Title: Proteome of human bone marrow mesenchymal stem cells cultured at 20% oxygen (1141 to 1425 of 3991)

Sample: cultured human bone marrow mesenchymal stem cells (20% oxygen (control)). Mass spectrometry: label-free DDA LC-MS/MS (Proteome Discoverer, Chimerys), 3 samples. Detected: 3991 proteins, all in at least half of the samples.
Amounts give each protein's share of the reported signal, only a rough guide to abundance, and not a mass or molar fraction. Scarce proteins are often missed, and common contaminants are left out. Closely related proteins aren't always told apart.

- LSS (Lanosterol synthase)  89 ppm
- UBE2K (Ubiquitin-conjugating enzyme E2 K)  89 ppm
- B2M (Beta-2-microglobulin)  89 ppm
- ECH1 (Delta(3,5)-Delta(2,4)-dienoyl-CoA isomerase, mitochondrial)  89 ppm
- RPS29 (Small ribosomal subunit protein uS14)  89 ppm
- ALYREF (THO complex subunit 4)  89 ppm
- TPP1 (Tripeptidyl-peptidase 1)  89 ppm
- SF3B2 (Splicing factor 3B subunit 2)  88 ppm
- HACD3 (Very-long-chain (3R)-3-hydroxyacyl-CoA dehydratase 3)  88 ppm
- SLK (STE20-like serine/threonine-protein kinase)  88 ppm
- CYC1 (Cytochrome c1, heme protein, mitochondrial)  88 ppm
- POFUT1 (GDP-fucose protein O-fucosyltransferase 1)  88 ppm
- HNRNPUL1 (Heterogeneous nuclear ribonucleoprotein U-like protein 1)  88 ppm
- HERC4 (Probable E3 ubiquitin-protein ligase HERC4)  88 ppm
- SCFD2 (Sec1 family domain-containing protein 2)  88 ppm
- CTBP2 (C-terminal-binding protein 2)  88 ppm
- GDI1 (Rab GDP dissociation inhibitor alpha)  88 ppm
- GPX7 (Glutathione peroxidase 7)  88 ppm
- TGFBRAP1 (Transforming growth factor-beta receptor-associated protein 1)  87 ppm
- THUMPD1 (THUMP domain-containing protein 1)  87 ppm
- RAD23A (UV excision repair protein RAD23 homolog A)  87 ppm
- HK2 (Hexokinase-2)  86 ppm
- SNRPD1 (Small nuclear ribonucleoprotein Sm D1)  86 ppm
- GSR (Glutathione reductase, mitochondrial)  86 ppm
- FLII (Protein flightless-1 homolog)  86 ppm
- RPS4Y1 (Small ribosomal subunit protein eS4, Y isoform 1)  86 ppm
- ACOT1 (Acyl-coenzyme A thioesterase 1)  85 ppm
- PARP4 (Protein mono-ADP-ribosyltransferase PARP4)  85 ppm
- TARDBP (TAR DNA-binding protein 43)  85 ppm
- FAH (Fumarylacetoacetase)  85 ppm
- PPP1CA (Serine/threonine-protein phosphatase PP1-alpha catalytic subunit)  85 ppm
- OSBP (Oxysterol-binding protein 1)  84 ppm
- PPFIBP1 (Liprin-beta-1)  84 ppm
- APEH (Acylamino-acid-releasing enzyme)  84 ppm
- SSRP1 (FACT complex subunit SSRP1)  84 ppm
- KANK2 (KN motif and ankyrin repeat domain-containing protein 2)  83 ppm
- LOX (Protein-lysine 6-oxidase)  83 ppm
- PTMS (Parathymosin)  83 ppm
- ERGIC1 (Endoplasmic reticulum-Golgi intermediate compartment protein 1)  83 ppm
- ACAA1 (3-ketoacyl-CoA thiolase, peroxisomal)  83 ppm
- GTPBP4 (GTP-binding protein 4)  83 ppm
- ADD3 (Gamma-adducin)  83 ppm
- YIF1A (Protein YIF1A)  83 ppm
- VPS29 (Vacuolar protein sorting-associated protein 29)  82 ppm
- GALK1 (Galactokinase)  82 ppm
- TMEM33 (Transmembrane protein 33)  82 ppm
- RFTN1 (Raftlin)  81 ppm
- PAFAH1B3 (Platelet-activating factor acetylhydrolase IB subunit alpha1)  81 ppm
- NDUFV1 (NADH dehydrogenase [ubiquinone] flavoprotein 1, mitochondrial)  81 ppm
- FLOT1 (Flotillin-1)  81 ppm
- U2AF2 (Splicing factor U2AF 65 kDa subunit)  80 ppm
- ABCD3 (ATP-binding cassette sub-family D member 3)  80 ppm
- TBCB (Tubulin-folding cofactor B)  80 ppm
- AHSA1 (Activator of 90 kDa heat shock protein ATPase homolog 1)  80 ppm
- HARS2 (Histidine--tRNA ligase, mitochondrial)  80 ppm
- HAS1 (Hyaluronan synthase 1)  80 ppm
- UBE2L3 (Ubiquitin-conjugating enzyme E2 L3)  80 ppm
- RASA1 (Ras GTPase-activating protein 1)  80 ppm
- GBF1 (Golgi-specific brefeldin A-resistance guanine nucleotide exchange factor 1)  79 ppm
- PPP6R1 (Serine/threonine-protein phosphatase 6 regulatory subunit 1)  79 ppm
- IDH3A (Isocitrate dehydrogenase [NAD] subunit alpha, mitochondrial)  79 ppm
- CYB5B (Cytochrome b5 type B)  79 ppm
- SMARCA2 (SWI/SNF-related matrix-associated actin-dependent regulator of chromatin subfamily A member 2)  79 ppm
- HSCB (Iron-sulfur cluster co-chaperone protein HscB)  79 ppm
- NEXN (Nexilin)  79 ppm
- NUP54 (Nucleoporin p54)  79 ppm
- GOLIM4 (Golgi integral membrane protein 4)  79 ppm
- PDGFRA (Platelet-derived growth factor receptor alpha)  79 ppm
- IGF2R (Cation-independent mannose-6-phosphate receptor)  79 ppm
- MLEC (Malectin)  79 ppm
- THOP1 (Thimet oligopeptidase)  78 ppm
- TIMM44 (Mitochondrial import inner membrane translocase subunit TIM44)  78 ppm
- HADH (Hydroxyacyl-coenzyme A dehydrogenase, mitochondrial)  78 ppm
- ITGA3 (Integrin alpha-3)  78 ppm
- CRK (Adapter molecule crk)  78 ppm
- ACBD3 (Golgi resident protein GCP60)  78 ppm
- SCCPDH (Saccharopine dehydrogenase-like oxidoreductase)  78 ppm
- GBA1 (Lysosomal acid glucosylceramidase)  78 ppm
- NDUFA9 (NADH dehydrogenase [ubiquinone] 1 alpha subcomplex subunit 9, mitochondrial)  78 ppm
- ABHD14B (Putative protein-lysine deacylase ABHD14B)  77 ppm
- QKI (KH domain-containing RNA-binding protein QKI)  77 ppm
- GSTM2 (Glutathione S-transferase Mu 2)  77 ppm
- TES (Testin)  77 ppm
- SBF1 (Myotubularin-related protein 5)  77 ppm
- NUDT5 (ADP-sugar pyrophosphatase)  77 ppm
- SUPT16H (FACT complex subunit SPT16)  77 ppm
- LSM7 (U6 snRNA-associated Sm-like protein LSm7)  77 ppm
- NRBP1 (Nuclear receptor-binding protein)  77 ppm
- SERPINE2 (Glia-derived nexin)  76 ppm
- PPP2CB (Serine/threonine-protein phosphatase 2A catalytic subunit beta isoform)  76 ppm
- NAV1 (Neuron navigator 1)  76 ppm
- PREP (Prolyl endopeptidase)  76 ppm
- UFC1 (Ubiquitin-fold modifier-conjugating enzyme 1)  76 ppm
- ACAD9 (Complex I assembly factor ACAD9, mitochondrial)  76 ppm
- IARS2 (Isoleucine--tRNA ligase, mitochondrial)  76 ppm
- MMUT (Methylmalonyl-CoA mutase, mitochondrial)  76 ppm
- PXDN (Peroxidasin homolog)  75 ppm
- DRG2 (Developmentally-regulated GTP-binding protein 2)  75 ppm
- ANP32B (Acidic leucine-rich nuclear phosphoprotein 32 family member B)  75 ppm
- EIF5B (Eukaryotic translation initiation factor 5B)  75 ppm
- P3H4 (Endoplasmic reticulum protein SC65)  75 ppm
- SEC24A (Protein transport protein Sec24A)  75 ppm
- CCAR2 (Cell cycle and apoptosis regulator protein 2)  75 ppm
- PDLIM1 (PDZ and LIM domain protein 1)  75 ppm
- GADD45GIP1 (Large ribosomal subunit protein mL64)  75 ppm
- AIMP2 (Aminoacyl tRNA synthase complex-interacting multifunctional protein 2)  75 ppm
- VBP1 (Prefoldin subunit 3)  75 ppm
- GLB1 (Beta-galactosidase)  74 ppm
- GFM1 (Elongation factor G, mitochondrial)  74 ppm
- C11orf68 (UPF0696 protein C11orf68)  74 ppm
- SBNO1 (Protein strawberry notch homolog 1)  74 ppm
- REEP5 (Receptor expression-enhancing protein 5)  73 ppm
- ROCK1 (Rho-associated protein kinase 1)  73 ppm
- PDHB (Pyruvate dehydrogenase E1 component subunit beta, mitochondrial)  73 ppm
- ASCC3 (Activating signal cointegrator 1 complex subunit 3)  73 ppm
- PUF60 (Poly(U)-binding-splicing factor PUF60)  73 ppm
- TUBB2A (Tubulin beta-2A chain)  73 ppm
- DBI (Acyl-CoA-binding protein)  73 ppm
- CFL2 (Cofilin-2)  73 ppm
- YLPM1 (YLP motif-containing protein 1)  72 ppm
- GMPPA (Mannose-1-phosphate guanylyltransferase regulatory subunit alpha)  72 ppm
- NOP58 (Nucleolar protein 58)  72 ppm
- MYADM (Myeloid-associated differentiation marker)  72 ppm
- DYNLL1 (Dynein light chain 1, cytoplasmic)  72 ppm
- KIFBP (KIF-binding protein)  72 ppm
- EFHD2 (EF-hand domain-containing protein D2)  72 ppm
- XRN2 (5'-3' exoribonuclease 2)  72 ppm
- GALNS (N-acetylgalactosamine-6-sulfatase)  72 ppm
- TBCD (Tubulin-specific chaperone D)  72 ppm
- CBX3 (Chromobox protein homolog 3)  72 ppm
- SPCS3 (Signal peptidase complex subunit 3)  72 ppm
- AIFM1 (Apoptosis-inducing factor 1, mitochondrial)  72 ppm
- GET3 (ATPase GET3)  71 ppm
- PGM2 (Phosphopentomutase)  71 ppm
- DNAJB4 (DnaJ homolog subfamily B member 4)  71 ppm
- PPP3CA (Protein phosphatase 3 catalytic subunit alpha)  71 ppm
- TM9SF3 (Transmembrane 9 superfamily member 3)  71 ppm
- GORASP1 (Golgi reassembly-stacking protein 1)  71 ppm
- ANP32E (Acidic leucine-rich nuclear phosphoprotein 32 family member E)  71 ppm
- ACP1 (Low molecular weight phosphotyrosine protein phosphatase)  71 ppm
- SNRPD3 (Small nuclear ribonucleoprotein Sm D3)  71 ppm
- PPP1CB (Serine/threonine-protein phosphatase PP1-beta catalytic subunit)  70 ppm
- GFPT2 (Glutamine--fructose-6-phosphate aminotransferase [isomerizing] 2)  70 ppm
- WASH2P (WAS protein family homolog 2)  70 ppm
- WDR44 (WD repeat-containing protein 44)  70 ppm
- PITPNB (Phosphatidylinositol transfer protein beta isoform)  70 ppm
- SRRM1 (Serine/arginine repetitive matrix protein 1)  70 ppm
- HEATR1 (HEAT repeat-containing protein 1)  70 ppm
- LMOD1 (Leiomodin-1)  70 ppm
- AP2A2 (AP-2 complex subunit alpha-2)  70 ppm
- NME3 (Nucleoside diphosphate kinase 3)  70 ppm
- PFDN4 (Prefoldin subunit 4)  70 ppm
- PTGES3 (Prostaglandin E synthase 3)  70 ppm
- DKC1 (H/ACA ribonucleoprotein complex subunit DKC1)  69 ppm
- GATD3B (Putative glutamine amidotransferase-like class 1 domain-containing protein 3B, mitochondrial)  69 ppm
- SUCLG1 (Succinate--CoA ligase [ADP/GDP-forming] subunit alpha, mitochondrial)  69 ppm
- MAP2K2 (Dual specificity mitogen-activated protein kinase kinase 2)  69 ppm
- TRIO (Triple functional domain protein)  69 ppm
- PFKM (ATP-dependent 6-phosphofructokinase, muscle type)  69 ppm
- SAR1A (Small COPII coat GTPase SAR1A)  69 ppm
- PIGS (GPI-anchor transamidase component PIGS)  68 ppm
- DNAJC8 (DnaJ homolog subfamily C member 8)  68 ppm
- PYCR1 (Pyrroline-5-carboxylate reductase 1, mitochondrial)  68 ppm
- PDCD6 (Programmed cell death protein 6)  68 ppm
- CDK4 (Cyclin-dependent kinase 4)  68 ppm
- UBE2V1 (Ubiquitin-conjugating enzyme E2 variant 1)  68 ppm
- UBE2M (NEDD8-conjugating enzyme Ubc12)  68 ppm
- ADSL (Adenylosuccinate lyase)  68 ppm
- FARP1 (FERM, ARHGEF and pleckstrin domain-containing protein 1)  68 ppm
- HMGB2 (High mobility group protein B2)  68 ppm
- PLBD2 (Putative phospholipase B-like 2)  68 ppm
- POFUT2 (GDP-fucose protein O-fucosyltransferase 2)  68 ppm
- SAMM50 (Sorting and assembly machinery component 50 homolog)  67 ppm
- PRP4K (Serine/threonine-protein kinase PRP4 homolog)  67 ppm
- HSPB6 (Heat shock protein beta-6)  67 ppm
- TXLNA (Alpha-taxilin)  67 ppm
- AGPS (Alkyldihydroxyacetonephosphate synthase, peroxisomal)  67 ppm
- TUSC3 (Dolichyl-diphosphooligosaccharide--protein glycosyltransferase subunit TUSC3)  67 ppm
- GNPDA1 (Glucosamine-6-phosphate deaminase 1)  67 ppm
- GAA (Lysosomal alpha-glucosidase)  67 ppm
- SPAG9 (C-Jun-amino-terminal kinase-interacting protein 4)  66 ppm
- STEAP3 (Metalloreductase STEAP3)  66 ppm
- DAD1 (Dolichyl-diphosphooligosaccharide--protein glycosyltransferase subunit DAD1)  66 ppm
- LRRFIP1 (Leucine-rich repeat flightless-interacting protein 1)  66 ppm
- HM13 (Signal peptide peptidase)  65 ppm
- SEC63 (Translocation protein SEC63 homolog)  65 ppm
- SEH1L (Nucleoporin SEH1)  65 ppm
- SCAMP3 (Secretory carrier-associated membrane protein 3)  65 ppm
- RBM39 (RNA-binding protein 39)  65 ppm
- SH3BP4 (SH3 domain-binding protein 4)  65 ppm
- MAT2B (Methionine adenosyltransferase 2 subunit beta)  65 ppm
- NUDT2 (Bis(5'-nucleosyl)-tetraphosphatase [asymmetrical])  65 ppm
- NIPSNAP1 (Protein NipSnap homolog 1)  65 ppm
- PTGR1 (Prostaglandin reductase 1)  65 ppm
- GLG1 (Golgi apparatus protein 1)  65 ppm
- GRPEL1 (GrpE protein homolog 1, mitochondrial)  65 ppm
- PURB (Transcriptional regulator protein Pur-beta)  64 ppm
- PBXIP1 (Pre-B-cell leukemia transcription factor-interacting protein 1)  64 ppm
- EFL1 (Elongation factor-like GTPase 1)  64 ppm
- IVD (Isovaleryl-CoA dehydrogenase, mitochondrial)  64 ppm
- UBLCP1 (Ubiquitin-like domain-containing CTD phosphatase 1)  64 ppm
- XAB2 (Pre-mRNA-splicing factor SYF1)  64 ppm
- SRSF9 (Serine/arginine-rich splicing factor 9)  64 ppm
- MTREX (Exosome RNA helicase MTR4)  64 ppm
- PFN2 (Profilin-2)  64 ppm
- UROD (Uroporphyrinogen decarboxylase)  64 ppm
- CERCAM (Inactive glycosyltransferase 25 family member 3)  63 ppm
- MCM4 (DNA replication licensing factor MCM4)  63 ppm
- PSME3 (Proteasome activator complex subunit 3)  63 ppm
- UBXN4 (UBX domain-containing protein 4)  63 ppm
- CCDC6 (Coiled-coil domain-containing protein 6)  63 ppm
- NT5DC2 (5'-nucleotidase domain-containing protein 2)  63 ppm
- RALY (RNA-binding protein Raly)  63 ppm
- SCYL1 (N-terminal kinase-like protein)  63 ppm
- PRPS1 (Ribose-phosphate pyrophosphokinase 1)  63 ppm
- GEMIN4 (Gem-associated protein 4)  63 ppm
- GNA11 (Guanine nucleotide-binding protein subunit alpha-11)  62 ppm
- ERLIN1 (Erlin-1)  62 ppm
- PALM2AKAP2 (PALM2-AKAP2 fusion protein)  62 ppm
- MRPS18A (Large ribosomal subunit protein mL66)  62 ppm
- TSPO (Translocator protein)  62 ppm
- DNPH1 (5-hydroxymethyl-dUMP N-hydrolase)  62 ppm
- FAF2 (FAS-associated factor 2)  62 ppm
- COPS6 (COP9 signalosome complex subunit 6)  62 ppm
- COX6C (Cytochrome c oxidase subunit 6C)  62 ppm
- CCT6B (T-complex protein 1 subunit zeta-2)  62 ppm
- HIBCH (3-hydroxyisobutyryl-CoA hydrolase, mitochondrial)  62 ppm
- FIS1 (Mitochondrial fission 1 protein)  62 ppm
- RER1 (Protein RER1)  62 ppm
- SERPINB1 (Leukocyte elastase inhibitor)  62 ppm
- PTCD3 (Small ribosomal subunit protein mS39)  61 ppm
- ILVBL (2-hydroxyacyl-CoA lyase 2)  61 ppm
- MYO6 (Unconventional myosin-VI)  61 ppm
- LYPLA2 (Acyl-protein thioesterase 2)  61 ppm
- CPOX (Oxygen-dependent coproporphyrinogen-III oxidase, mitochondrial)  61 ppm
- CAST (Calpastatin)  61 ppm
- NUP205 (Nuclear pore complex protein Nup205)  61 ppm
- ELOC (Elongin-C)  61 ppm
- ZMPSTE24 (CAAX prenyl protease 1 homolog)  61 ppm
- TPBG (Trophoblast glycoprotein)  61 ppm
- FNDC3B (Fibronectin type III domain-containing protein 3B)  61 ppm
- IDE (Insulin-degrading enzyme)  61 ppm
- CYP51A1 (Lanosterol 14-alpha demethylase)  61 ppm
- SMC2 (Structural maintenance of chromosomes protein 2)  61 ppm
- IRF3 (Interferon regulatory factor 3)  60 ppm
- H1-10 (Histone H1.10)  60 ppm
- FKBP2 (Peptidyl-prolyl cis-trans isomerase FKBP2)  60 ppm
- EMD (Emerin)  60 ppm
- ITGB5 (Integrin beta-5)  60 ppm
- MCM2 (DNA replication licensing factor MCM2)  60 ppm
- BAX (Apoptosis regulator BAX)  60 ppm
- STAU1 (Double-stranded RNA-binding protein Staufen homolog 1)  60 ppm
- BLVRB (Flavin reductase (NADPH))  60 ppm
- PTPN23 (Tyrosine-protein phosphatase non-receptor type 23)  59 ppm
- SUGT1 (Protein SGT1 homolog)  59 ppm
- USP9X (Ubiquitin carboxyl-terminal hydrolase 9X)  59 ppm
- SH3BGRL (Adapter SH3BGRL)  59 ppm
- P3H2 (Prolyl 3-hydroxylase 2)  59 ppm
- XPOT (Exportin-T)  59 ppm
- DNAJC7 (DnaJ homolog subfamily C member 7)  59 ppm
- PRKCI (Protein kinase C iota type)  59 ppm
- SERPINB2 (Plasminogen activator inhibitor 2)  59 ppm
- PIN1 (Peptidyl-prolyl cis-trans isomerase NIMA-interacting 1)  59 ppm
- H2AC21 (Histone H2A type 2-B)  59 ppm
- TOR1AIP1 (Torsin-1A-interacting protein 1)  58 ppm
- SGTA (Small glutamine-rich tetratricopeptide repeat-containing protein alpha)  58 ppm
- DDX39B (Spliceosome RNA helicase DDX39B)  58 ppm
- TAPBP (Tapasin)  58 ppm
- PRPF40A (Pre-mRNA-processing factor 40 homolog A)  58 ppm
- RBM3 (RNA-binding protein 3)  58 ppm
- MPST (3-mercaptopyruvate sulfurtransferase)  58 ppm
- MAGED2 (Melanoma-associated antigen D2)  58 ppm
- PHPT1 (14 kDa phosphohistidine phosphatase)  58 ppm
- HLA-B (HLA class I histocompatibility antigen, B alpha chain)  58 ppm
- ECI1 (Enoyl-CoA delta isomerase 1, mitochondrial)  58 ppm
- FDPS (Farnesyl pyrophosphate synthase)  58 ppm
- ERGIC3 (Endoplasmic reticulum-Golgi intermediate compartment protein 3)  58 ppm
- TCIRG1 (V-type proton ATPase 116 kDa subunit a 3)  58 ppm
- ENDOG (Endonuclease G, mitochondrial)  57 ppm
- ATP6V1E1 (V-type proton ATPase subunit E 1)  57 ppm
- EIF1AY (Eukaryotic translation initiation factor 1A, Y-chromosomal)  57 ppm
- ETHE1 (Persulfide dioxygenase ETHE1, mitochondrial)  57 ppm
- HSDL2 (Hydroxysteroid dehydrogenase-like protein 2)  57 ppm
- TST (Thiosulfate sulfurtransferase)  57 ppm
- MAP4K4 (Mitogen-activated protein kinase kinase kinase kinase 4)  57 ppm